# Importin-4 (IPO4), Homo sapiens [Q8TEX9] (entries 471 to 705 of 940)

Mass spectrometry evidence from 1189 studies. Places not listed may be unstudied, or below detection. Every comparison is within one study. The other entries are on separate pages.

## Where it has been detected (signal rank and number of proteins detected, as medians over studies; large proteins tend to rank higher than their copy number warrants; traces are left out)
  ALL-SIL cells	no. 1400 of 3300 (1 study)
  PNT1A cells	no. 1800 of 5300 (1 study)
  induced regulatory T cells	no. 1500 of 3500 (1 study)
  acute myeloid leukemia cells	no. 1600 of 4300 (1 study)
  HFFF-TERT fibroblasts (Homo sapiens with human cytomegalovirus)	no. 1900 of 5800 (1 study)
  MKL-1 cells (Homo sapiens with Merkel cell polyomavirus)	no. 1600 of 3900 (1 study)
  dermal fibroblasts	no. 1900 of 5700 (8 studies, middle half 1500 to 3000)
  HFFF2 cells (Homo sapiens with Human betaherpesvirus 5)	no. 2100 of 6800 (1 study)
  fibroblasts (Homo sapiens with Murine respirovirus)	no. 2200 of 7300 (1 study)
  cultured breast cell line	no. 2100 of 6900 (1 study)
  fibroblasts	no. 2100 of 7000 (4 studies, 2000 to 4000)
  MDA-MB-415 cells	no. 1600 of 4000 (1 study)
  MKN45 cells	no. 1200 of 2400 (1 study)
  skin organoid epidermis	no. 2100 of 7100 (1 study)
  skeletal muscle myotubes	no. 1500 of 3400 (2 studies, 610 to 2400)
  retinal pigment epithelium	no. 2200 of 7100 (1 study)
  KM12 cells	no. 1900 of 5500 (2 studies, 1100 to 2700)
  dermal lymphatic endothelial cells	no. 1800 of 4600 (1 study)
  HGEK-16 gingival keratinocytes (Homo sapiens with Aggregatibacter aphrophilus)	no. 1500 of 3300 (1 study)
  HPAF-II cells	no. 1400 of 2700 (3 studies, 1100 to 2000)
  exocrine pancreas parenchyma	no. 2000 of 5900 (1 study)
  SF188 cells	no. 1400 of 2800 (1 study)
  AMO-1 cells	no. 1900 of 5300 (1 study)
  WaGa cells (Homo sapiens with Merkel cell polyomavirus)	no. 1700 of 4200 (1 study)
  myoblasts	no. 1400 of 2700 (2 studies, 570 to 2200)
  kidney	no. 1700 of 4200 (4 studies, 1200 to 2400)
  HLE-B3 cells	no. 1800 of 4600 (1 study)
  RD cells (Homo sapiens with Enterovirus A71)	no. 1400 of 2600 (1 study)
  HGEK-16 gingival keratinocytes (Homo sapiens with Aggregatibacter aphrophilus with Aggregatibacter actinomycetemcomitans)	no. 1600 of 3300 (1 study)
  breast tumor	no. 1600 of 3700 (8 studies, middle half 1300 to 1900)
  HFFF2 cells	no. 2200 of 6700 (1 study)
  neuroblastoma cells	no. 1700 of 3800 (1 study)
  urothelial cells	no. 2300 of 7500 (1 study)
  neuroepithelial stem cells	no. 1500 of 3200 (1 study)
  HFE145 cells	no. 1300 of 2400 (1 study)
  BT40 cells	no. 1800 of 4600 (1 study)
  OCI cells	no. 1500 of 2900 (1 study)
  SNU-387 cells	no. 2200 of 6300 (2 studies, 1500 to 2900)
  skin	no. 1800 of 4200 (6 studies, 910 to 2400)
  endometrium	no. 1700 of 4000 (1 study)
  NCI-H1650 cells	no. 1600 of 3300 (1 study)
  ARPE-19 cells	no. 2300 of 6600 (2 studies, 1800 to 2700)
  bone marrow plasma cells	no. 2000 of 4900 (2 studies, 1700 to 2200)
  neural stem cell spheroids	no. 1400 of 2600 (1 study)
  medulloblastoma	no. 2500 of 7700 (2 studies, 1900 to 3000)
  SW480 and SW620 cells	no. 1700 of 3700 (1 study)
  Hs 578T cells	no. 2100 of 5600 (2 studies, 1900 to 2400)
  LOUCY cells	no. 1700 of 3600 (1 study)
  esophagus	no. 1900 of 4600 (4 studies, 1300 to 2400)
  dental pulp stem cells	no. 1900 of 4400 (1 study)
  chronic lymphocytic leukemia cells	no. 1600 of 3000 (1 study)
  kidney tubulointerstitium	no. 2300 of 6800 (1 study)
  HGEK-16 gingival keratinocytes	no. 1600 of 3100 (1 study)
  cerebral organoids	no. 2200 of 6100 (6 studies, 1500 to 3900)
  KGN cells	no. 1800 of 4100 (3 studies, 1600 to 1900)
  colon cancer cells	no. 2200 of 6100 (1 study)
  UMRC-2 cells	no. 1400 of 2400 (1 study)
  MUTZ-3 cells	no. 1800 of 4200 (1 study)
  WM-266-4 cells	no. 1400 of 2500 (1 study)
  LNCaP-abl cells	no. 1200 of 1900 (1 study)
  HCC1937 cells	no. 1800 of 4100 (1 study)
  Caki-2 cells	no. 1600 of 3300 (1 study)
  urothelial cells (Homo sapiens with BK polyomavirus)	no. 2500 of 7500 (1 study)
  OE19 cells	no. 1600 of 3200 (1 study)
  HepaRG cells	no. 1400 of 2400 (1 study)
  intrahepatic cholangiocarcinoma cell lines	no. 1500 of 2700 (1 study)
  HFF-1 cells (Homo sapiens with Monkeypox virus)	no. 1600 of 3000 (1 study)
  thyroid gland	no. 1900 of 4100 (2 studies, 870 to 2900)
  Tig120 fibroblasts	no. 1700 of 3500 (1 study)
  cortical organoids	no. 2000 of 4800 (3 studies, 2000 to 2700)
  stem cell-derived islets	no. 2000 of 4700 (1 study)
  cardiac organoids	no. 2100 of 5100 (2 studies, 1900 to 2300)
  THP-1 cells (Homo sapiens with Mycobacterium marinum)	no. 1600 of 3100 (1 study)
  PL45 cells	no. 1500 of 2500 (1 study)
  PEO1 cells	no. 2400 of 6300 (1 study)
  brainstem organoids	no. 1600 of 3000 (1 study)
  HEL cells	no. 2200 of 5500 (1 study)
  PeTa cells	no. 1800 of 3700 (1 study)
  thymus	no. 1700 of 3100 (1 study)
  iPSC-derived retinal pigment epithelium	no. 2600 of 7600 (1 study)
  conventional CD4+ T cells	no. 1700 of 3000 (1 study)
  breast	no. 2300 of 5900 (1 study)
  colorectal tumor	no. 1900 of 4000 (5 studies, 1600 to 2700)
  HSMM-C3 cells	no. 2000 of 4100 (1 study)
  OMM2.5 cells	no. 1800 of 3400 (1 study)
  pancreatic tumor	no. 2800 of 8200 (2 studies, 2100 to 3500)
  adipose-derived stem cells	no. 1700 of 3100 (1 study)
  cardiac microtissue	no. 1800 of 3300 (1 study)
  monocyte-derived macrophages	no. 2400 of 5900 (3 studies, 1800 to 3200)
  NUGC-4 cells	no. 1500 of 2300 (1 study)
  tonsil	no. 2200 of 5000 (1 study)
  OKF6/TERT1 cells	no. 2000 of 4100 (1 study)
  adrenal gland	no. 2600 of 6900 (2 studies, 2300 to 2900)
  ECRF24 cells	no. 1800 of 3300 (1 study)
  HSC-6 cells	no. 1800 of 3200 (1 study)
  pericytes (Homo sapiens with Human immunodeficiency virus 1 with Severe acute respiratory syndrome coronavirus 2)	no. 2500 of 6500 (1 study)
  pancreatic neuroendocrine neoplasm	no. 2600 of 7000 (1 study)
  leukemic stem/progenitor cells	no. 2800 of 7800 (1 study)
  CD8+ CAR-T cells	no. 2500 of 6400 (1 study)
  mobilized peripheral blood CD34+ cells	no. 2900 of 8300 (1 study)
  pericytes	no. 2600 of 6500 (1 study)
  podocytes	no. 1600 of 2400 (1 study)
  NCI-H929 cells	no. 2900 of 8500 (1 study)
  myospheres	no. 1600 of 2500 (1 study)
  peripheral blood leukemia cells	no. 2400 of 5600 (3 studies, 2200 to 2500)
  cultured adipocytes	no. 2500 of 6000 (1 study)
  pericytes (Homo sapiens with Severe acute respiratory syndrome coronavirus 2)	no. 2600 of 6500 (1 study)
  HaCaT cells (Homo sapiens with Human alphaherpesvirus 1)	no. 2500 of 5800 (1 study)
  mesangial cells	no. 2700 of 6800 (1 study)
  colon mucosa	no. 2300 of 4900 (1 study)
  skin tumor	no. 2700 of 6500 (1 study)
  hTERT-BJ-5ta fibroblasts	no. 1600 of 2300 (1 study)
  hepatocyte spheroids	no. 1900 of 3400 (2 studies, 1300 to 2600)
  CD3+ T cells	no. 1800 of 3100 (1 study)
  regulatory T cells	no. 1800 of 3100 (1 study)
  glioblastoma stem cells	no. 1900 of 3400 (1 study)
  SGBS preadipocytes	no. 1700 of 2600 (1 study)
  pheochromocytoma cells	no. 2000 of 3600 (1 study)
  iPSC-derived macrophages	no. 2800 of 7200 (2 studies, 2500 to 3100)
  teratoma	no. 1900 of 3400 (1 study)
  medulloblastoma tumor	no. 3000 of 8300 (1 study)
  pluripotent stem cell-derived neurons	no. 2100 of 4100 (1 study)
  intestinal organoid monolayers (Homo sapiens with microbial community)	no. 2700 of 6300 (1 study)
  SNU-423 cells	no. 2700 of 6600 (1 study)
  low-grade serous ovarian carcinoma cell lines	no. 2500 of 5500 (1 study)
  peripheral blood AML blasts	no. 2500 of 5500 (1 study)
  lung tumor	no. 2300 of 4700 (5 studies, 1200 to 3600)
  cardiac fibroblasts	no. 1700 of 2400 (1 study)
  CD34+ hematopoietic stem/progenitor cells	no. 2800 of 7000 (1 study)
  bronchoalveolar lavage fluid	no. 2300 of 4600 (1 study)
  MOLT-4 cells	no. 2500 of 5600 (2 studies, 2000 to 3100)
  primary hepatocytes	no. 2500 of 5400 (2 studies, 2200 to 2800)
  SCC-25 cells	no. 2000 of 3300 (1 study)
  articular chondrocytes	no. 2900 of 7200 (1 study)
  mammary epithelial and breast cancer cell lines	no. 2300 of 4300 (1 study)
  jejunal mucosa	no. 2800 of 6400 (1 study)
  T-ALL cells	no. 2400 of 4800 (2 studies, 1400 to 3400)
  hepatocytes	no. 2300 of 4500 (5 studies, 2200 to 3400)
  meibomian gland carcinoma cells	no. 2200 of 3800 (1 study)
  brain organoids (Homo sapiens with Oropouche virus)	no. 2600 of 5200 (1 study)
  peripheral blood leukocytes	no. 2300 of 4100 (1 study)
  nasal epithelium ALI culture (Homo sapiens with Severe acute respiratory syndrome coronavirus 2)	no. 2300 of 4300 (1 study)
  nasal epithelium ALI culture	no. 2400 of 4300 (1 study)
  tumor	no. 2900 of 6200 (1 study)
  astrocytes	no. 2500 of 4800 (2 studies, 1300 to 3700)
  vertebra bone marrow	no. 2700 of 5400 (1 study)
  iPSC-derived microglia	no. 3000 of 6700 (2 studies, 2800 to 3200)
  iPSC-derived dopaminergic neurons	no. 3500 of 8800 (1 study)
  anterior lens capsule	no. 2700 of 5500 (1 study)
  liver	no. 2600 of 4800 (15 studies, middle half 2200 to 2900)
  mammary xenograft tumor (Homo sapiens with Mus musculus)	no. 3300 of 8100 (1 study)
  HMEC-1 cells	no. 2200 of 3300 (1 study)
  CD4+ CAR-T cells	no. 2700 of 5100 (1 study)
  2-cell embryo	no. 2900 of 6100 (1 study)
  HK-2 cells	no. 2600 of 4600 (2 studies, 2400 to 2800)
  epidermis of skin equivalent	no. 2300 of 3700 (1 study)
  CuFi-5 cells	no. 2300 of 3700 (1 study)
  myoblasts (Homo sapiens with Zika virus)	no. 2200 of 3300 (1 study)
  subcutaneous adipose tissue	no. 2400 of 3900 (1 study)
  stratum corneum	no. 2300 of 3500 (1 study)
  stem cell-derived cardiomyocyte aggregates	no. 2400 of 4000 (1 study)
  luminal progenitor cells	no. 3000 of 5800 (1 study)
  HFF cells infected with parasites (Toxoplasma gondii with Homo sapiens)	no. 2500 of 4000 (1 study)
  colon	no. 2600 of 4600 (4 studies, 2100 to 3100)
  low-density neutrophils	no. 2200 of 3200 (1 study)
  RH36 cells	no. 2600 of 4300 (1 study)
  iPSC-derived midbrain dopaminergic neurons	no. 3300 of 6800 (2 studies, 2900 to 3600)
  liver metastasis	no. 3300 of 7000 (1 study)
  hepatic progenitor cells	no. 2300 of 3400 (1 study)
  proximal tubular epithelial cells	no. 3200 of 6400 (1 study)
  NLF cells	no. 2400 of 3600 (1 study)
  OV231 cells	no. 3400 of 7200 (1 study)
  blastocyst	no. 3100 of 5800 (1 study)
  carotid atherosclerotic plaque	no. 2800 of 4400 (1 study)
  choroid plexus organoids	no. 3300 of 6300 (1 study)
  vertebra	no. 3200 of 5700 (1 study)
  kidney tubules	no. 3000 of 5000 (1 study)
  AC16 cells (Homo sapiens with Severe acute respiratory syndrome coronavirus 2)	no. 2900 of 4400 (1 study)
  induced hepatocytes	no. 3300 of 5900 (1 study)
  pancreatic stroma	no. 3200 of 5300 (1 study)
  synovial membrane	no. 3700 of 7000 (1 study)
  astrocytes (Homo sapiens with Severe acute respiratory syndrome coronavirus 2)	no. 3300 of 5600 (1 study)
  pelvis	no. 3300 of 5400 (1 study)
  N/TERT-1 keratinocytes	no. 3800 of 6900 (1 study)
  pelvis bone marrow	no. 3400 of 5500 (1 study)
  liver spheroids	no. 3500 of 5900 (1 study)
  blood neutrophils	no. 3100 of 4500 (2 studies, 2800 to 3400)
  valve interstitial cells	no. 4000 of 7600 (1 study)
  germinal vesicle oocytes	no. 3600 of 6000 (1 study)
  skull	no. 3300 of 5100 (1 study)
  microglia	no. 4000 of 7200 (1 study)
  CD4+CCR6- T cells	no. 3300 of 5000 (1 study)
  midbrain organoids	no. 3800 of 6300 (1 study)
  astrocytes (Homo sapiens with Human immunodeficiency virus 1 with Severe acute respiratory syndrome coronavirus 2)	no. 3600 of 5600 (1 study)
  pleura	no. 3600 of 5500 (1 study)
  peripheral blood mononuclear cells	no. 3900 of 6100 (4 studies, 1600 to 4000)
  K029A cells	no. 4200 of 6600 (1 study)
  heart left ventricle	no. 4400 of 6800 (2 studies, 3700 to 5200)

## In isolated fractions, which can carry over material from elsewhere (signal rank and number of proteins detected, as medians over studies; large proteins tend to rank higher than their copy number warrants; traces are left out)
  RT4 cells, amyloid fraction	no. 68 of 1300 (1 study)
  SHEP21N cells, membranes	no. 200 of 3200 (1 study)
  MDA-MB-231 cells, sheddome supernatant	no. 200 of 2100 (1 study)
  HEK293T cells, FUS droplets	no. 220 of 2400 (1 study)
  MCF-7 cells, extracellular vesicles	no. 210 of 2000 (1 study)
  HEK293 cells, cytosol	no. 280 of 3500 (1 study)
  HEK293 cells, soluble fraction	no. 320 of 4300 (1 study)
  primary NK cells, extracellular vesicles	no. 220 of 1700 (1 study)
  MT-2 cells, culture medium (Homo sapiens with human T-lymphotropic virus 1)	no. 200 of 830 (1 study)
  P493-6 cells, membranes	no. 360 of 2700 (1 study)
  virions (Zaire ebolavirus with Homo sapiens)	no. 410 of 3300 (1 study)
  U2OS cells, mitochondria	no. 330 of 2100 (1 study)
  fibroblasts, cytosol (Homo sapiens with Murine respirovirus)	no. 550 of 5900 (1 study)
  fibroblasts, cytosol	no. 590 of 6100 (1 study)
  C-33 A cells, cytoplasm	no. 380 of 2300 (1 study)
  HT-1197 cells, amyloid fraction	no. 320 of 1500 (1 study)
  U2OS cells, SDS-insoluble fraction	no. 270 of 1000 (1 study)
  PNT2 cells, membranes	no. 480 of 3000 (1 study)
  HEK293T cells, gel filtration complex fractions	no. 350 of 1500 (1 study)
  HEK293F cells, cytoplasm	no. 710 of 5700 (1 study)
  K562 cells, NP-40-soluble fraction	no. 690 of 5400 (1 study)
  T128 cells, cell surface	no. 490 of 2800 (1 study)
  PANC-1 cells, cell surface	no. 400 of 1400 (1 study)
  Huh7 cells, cytoplasm	no. 920 of 5700 (1 study)
  plasma cells, cell surface	no. 730 of 3500 (1 study)
  HEK293F cells, cytosol	no. 670 of 2900 (1 study)
  rhabdomyosarcoma cells, membranes	no. 850 of 4500 (1 study)
  IMR-90 cells, insoluble fraction	no. 1100 of 7300 (1 study)
  HEK293 cells, polysome fractions 9-10	no. 690 of 2900 (1 study)
  H1299 cells, nuclear inclusions	no. 760 of 3300 (1 study)
  iPSC-derived cortical neurons, insoluble fraction	no. 760 of 3200 (1 study)
  Jurkat cells, extracellular vesicles	no. 810 of 3600 (1 study)
  HCT116 cells, cytoplasm	no. 710 of 2700 (1 study)
  naive pluripotent stem cells, chromatin	no. 1000 of 5600 (1 study)
  engineered vascular tissue, soluble extract	no. 1300 of 8100 (1 study)
  MEG-01 cells, secretome	no. 690 of 2300 (1 study)
  AMO-1 cells, cell surface	no. 840 of 3300 (2 studies, 760 to 910)